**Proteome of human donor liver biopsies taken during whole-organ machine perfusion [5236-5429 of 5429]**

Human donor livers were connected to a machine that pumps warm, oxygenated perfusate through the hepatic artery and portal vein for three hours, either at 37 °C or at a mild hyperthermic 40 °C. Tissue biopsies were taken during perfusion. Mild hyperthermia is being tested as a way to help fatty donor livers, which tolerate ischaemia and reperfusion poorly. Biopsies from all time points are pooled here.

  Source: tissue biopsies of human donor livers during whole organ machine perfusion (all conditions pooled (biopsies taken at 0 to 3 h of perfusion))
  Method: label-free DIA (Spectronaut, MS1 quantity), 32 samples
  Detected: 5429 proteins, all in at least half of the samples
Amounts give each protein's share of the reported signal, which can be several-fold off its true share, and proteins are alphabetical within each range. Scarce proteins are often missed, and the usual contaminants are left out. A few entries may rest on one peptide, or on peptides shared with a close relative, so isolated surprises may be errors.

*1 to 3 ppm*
Symbol	Protein
GAREM1	GRB2-associated and regulator of MAPK protein 1
METTL13	eEF1A lysine and N-terminal methyltransferase

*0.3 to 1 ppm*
Symbol	Protein name
ABL1	Tyrosine-protein kinase ABL1
ACCS	1-aminocyclopropane-1-carboxylate synthase-like protein 1
ADAM17	Disintegrin and metalloproteinase domain-containing protein 17
ADAMTS17	A disintegrin and metalloproteinase with thrombospondin motifs 17
AHR	Aryl hydrocarbon receptor
AIDA	Axin interactor, dorsalization-associated protein
AKAP8	A-kinase anchor protein 8
ALK	ALK tyrosine kinase receptor
ANK3	Ankyrin-3
ANXA2P2	Putative annexin A2-like protein
AP5S1	AP-5 complex subunit sigma-1
ARFIP2	Arfaptin-2
ARHGEF11	Rho guanine nucleotide exchange factor 11
ARRB2	Beta-arrestin-2
ASTN1	Astrotactin-1
ATP5IF1	ATPase inhibitor, mitochondrial
BRMS1	Breast cancer metastasis-suppressor 1
BUB1	Mitotic checkpoint serine/threonine-protein kinase BUB1
C1orf50	Uncharacterized protein C1orf50
CA5B	Carbonic anhydrase 5B, mitochondrial
CALCOCO2	Calcium-binding and coiled-coil domain-containing protein 2
CDHR5	Cadherin-related family member 5
CFAP47	Cilia- and flagella-associated protein 47
CFP	Properdin
CHD6	Chromodomain-helicase-DNA-binding protein 6
CHMP2B	Charged multivesicular body protein 2b
CHTF18	Chromosome transmission fidelity protein 18 homolog
CNOT4	CCR4-NOT transcription complex subunit 4
COL25A1	Collagen alpha-1(XXV) chain
CREBBP	CREB-binding protein
CSNK1G2/CSNK1G3	Casein kinase I isoform gamma-2
CWC22	Pre-mRNA-splicing factor CWC22 homolog
DCUN1D3	DCN1-like protein 3
DHFR	Dihydrofolate reductase
DNM3	Dynamin-3
DOCK10	Dedicator of cytokinesis protein 10
DOCK5	Dedicator of cytokinesis protein 5
DOCK8	Dedicator of cytokinesis protein 8
DOCK9	Dedicator of cytokinesis protein 9
DOP1B	Protein DOP1B
EEF1A2	Elongation factor 1-alpha 2
EFNB1	Ephrin-B1
ELF1	ETS-related transcription factor Elf-1
ERG	Transcriptional regulator ERG
ERN1	Serine/threonine-protein kinase/endoribonuclease IRE1
ESPN	Espin
FAM241A	Uncharacterized protein FAM241A
FBXL20	F-box/LRR-repeat protein 20
FBXO15	F-box only protein 15
FBXO4	F-box only protein 4
FBXO45	F-box/SPRY domain-containing protein 1
FCN1	Ficolin-1
FRYL	Protein furry homolog-like
FUNDC1	FUN14 domain-containing protein 1
GALC	Galactocerebrosidase
GDE1	Glycerophosphodiester phosphodiesterase 1
GPR180	Integral membrane protein GPR180
GRIN2A	Glutamate receptor ionotropic, NMDA 2A
GTF2F1	General transcription factor IIF subunit 1
GTPBP3	5-taurinomethyluridine-[tRNA] synthase subunit GTPB3, mitochondrial
GUF1	Translation factor GUF1, mitochondrial
HMGN1	Non-histone chromosomal protein HMG-14
IER2	Immediate early response gene 2 protein
ITPRIP	Inositol 1,4,5-trisphosphate receptor-interacting protein
KAT6A	Histone acetyltransferase KAT6A
LPXN	Leupaxin
LRRC41	Leucine-rich repeat-containing protein 41
LRRC58	Leucine-rich repeat-containing protein 58
LSP1	Lymphocyte-specific protein 1
LYAR	Cell growth-regulating nucleolar protein
MANBAL	Protein MANBAL
MAP1B	Microtubule-associated protein 1B
MARVELD2	MARVEL domain-containing protein 2
MCM5	DNA replication licensing factor MCM5
MFSD9	Major facilitator superfamily domain-containing protein 9
MGA	MAX gene-associated protein
MICALL1	MICAL-like protein 1
MLX	Max-like protein X
MRPS6	Small ribosomal subunit protein bS6m
MT1H	Metallothionein-1H
MTIF2	Translation initiation factor IF-2, mitochondrial
MYO1G	Unconventional myosin-Ig
MZB1	Marginal zone B- and B1-cell-specific protein
NAA60	N-alpha-acetyltransferase 60
NECAB2	N-terminal EF-hand calcium-binding protein 2
NFATC2IP	NFATC2-interacting protein
NHSL1	NHS-like protein 1
NIFK	MKI67 FHA domain-interacting nucleolar phosphoprotein
NR2F1/NR2F2	COUP transcription factor 1
NUDT18	8-oxo-dGDP phosphatase NUDT18
OR51G1	Olfactory receptor 51G1
PDZD8	PDZ domain-containing protein 8
PGAM2	Phosphoglycerate mutase 2
PIGS	GPI-anchor transamidase component PIGS
PITPNM1	Membrane-associated phosphatidylinositol transfer protein 1
PLD2	Phospholipase D2
POTEI	POTE ankyrin domain family member I
PPIAL4E/PPIAL4D/PPIAL4F	Peptidyl-prolyl cis-trans isomerase A-like 4E
PPP1R14B	Protein phosphatase 1 regulatory subunit 14B
PPP3CB	Serine/threonine-protein phosphatase 2B catalytic subunit beta isoform
PRNP	Major prion protein
PSTPIP2	Proline-serine-threonine phosphatase-interacting protein 2
RAB40C	Ras-related protein Rab-40C
RAG1	V(D)J recombination-activating protein 1
RBM33	RNA-binding protein 33
RHBDF2	Inactive rhomboid protein 2
RIN3	Ras and Rab interactor 3
RNF168	E3 ubiquitin-protein ligase RNF168
RNFT1	E3 ubiquitin-protein ligase RNFT1
RPRD2	Regulation of nuclear pre-mRNA domain-containing protein 2
RPS6KB2	Ribosomal protein S6 kinase beta-2
SAGE2P	Putative SAGE1-like protein
SCARF1	Scavenger receptor class F member 1
SELENOP	Selenoprotein P
SLC35A2	UDP-galactose translocator
SLC50A1	Sugar transporter SWEET1
SLCO5A1	Solute carrier organic anion transporter family member 5A1
SLX9	Ribosome biogenesis protein SLX9 homolog
SMIM13	Small integral membrane protein 13
SRGAP2/SRGAP2C	SLIT-ROBO Rho GTPase-activating protein 2
ST3GAL4	CMP-N-acetylneuraminate-beta-galactosamide-alpha-2,3-sialyltransferase 4
STK11	Serine/threonine-protein kinase STK11
STK16	Serine/threonine-protein kinase 16
STX3	Syntaxin-3
SYF2	Pre-mRNA-splicing factor SYF2
TAF1	Transcription initiation factor TFIID subunit 1
TAOK1	Serine/threonine-protein kinase TAO1
TASOR	Protein TASOR
TEP1	Telomerase protein component 1
TEX15	Testis-expressed protein 15
TGFB2	Transforming growth factor beta-2 proprotein
THBD	Thrombomodulin
TM2D3	TM2 domain-containing protein 3
TM4SF4	Transmembrane 4 L6 family member 4
TMCC3	Transmembrane and coiled-coil domain protein 3
TMPRSS6	Transmembrane protease serine 6
TPCN1	Two pore channel protein 1
TTC7A	Tetratricopeptide repeat protein 7A
TUBB1	Tubulin beta-1 chain
TYSND1	Peroxisomal leader peptide-processing protease
URGCP	Up-regulator of cell proliferation
VAT1L	Synaptic vesicle membrane protein VAT-1 homolog-like
VCAM1	Vascular cell adhesion protein 1
WASHC2C	WASH complex subunit 2C
ZC3HAV1L	Zinc finger CCCH-type antiviral protein 1-like
ZFP91	E3 ubiquitin-protein ligase ZFP91
ZMYND11	Zinc finger MYND domain-containing protein 11

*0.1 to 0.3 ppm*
Symbol	Protein name
ABCC8	ATP-binding cassette sub-family C member 8
ADAMTSL4	ADAMTS-like protein 4
ATP10D	Phospholipid-transporting ATPase VD
BBS1	BBSome complex member BBS1
BMS1	Ribosome biogenesis protein BMS1 homolog
CFD	Complement factor D
CHPF	Chondroitin sulfate synthase 2
CLN6	Ceroid-lipofuscinosis neuronal protein 6
CPTP	Ceramide-1-phosphate transfer protein
CSTF2	Cleavage stimulation factor subunit 2
DDX28	Probable ATP-dependent RNA helicase DDX28
DNMBP	Dynamin-binding protein
FAM120B	Constitutive coactivator of peroxisome proliferator-activated receptor gamma
FBXO21	F-box only protein 21
FLT1	Vascular endothelial growth factor receptor 1
FOXP2	Forkhead box protein P2
GLMN	Glomulin
HECW2	E3 ubiquitin-protein ligase HECW2
LARP4B	La-related protein 4B
MLLT10	Protein AF-10
MTERF3	Transcription termination factor 3, mitochondrial
NFX1	Transcriptional repressor NF-X1
PIGT	GPI-anchor transamidase component PIGT
PIKFYVE	1-phosphatidylinositol 3-phosphate 5-kinase
PLCB1	1-phosphatidylinositol 4,5-bisphosphate phosphodiesterase beta-1
RCSD1	CapZ-interacting protein
RRM1	Ribonucleoside-diphosphate reductase large subunit
SLC15A3	Solute carrier family 15 member 3
SLC36A1	Proton-coupled amino acid transporter 1
TCEAL4	Transcription elongation factor A protein-like 4
TGS1	Trimethylguanosine synthase
TM4SF5	Transmembrane 4 L6 family member 5
TMEM263	Transmembrane protein 263
VAV1	Proto-oncogene vav
WDFY3	WD repeat and FYVE domain-containing protein 3
ZFYVE27	Protrudin
ZNF787	Zinc finger protein 787

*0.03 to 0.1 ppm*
Gene	Name
DNAJB6	DnaJ homolog subfamily B member 6
RLBP1	Retinaldehyde-binding protein 1
TDRD1	Tudor domain-containing protein 1
UBE2E1	Ubiquitin-conjugating enzyme E2 E1
ZEB2/ZEB1	Zinc finger E-box-binding homeobox 2

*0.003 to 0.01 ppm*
Gene name	Name
FST	Follistatin

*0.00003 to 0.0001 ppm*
Symbol	Description
ERCC5	DNA excision repair protein ERCC-5
HLCS	Biotin--protein ligase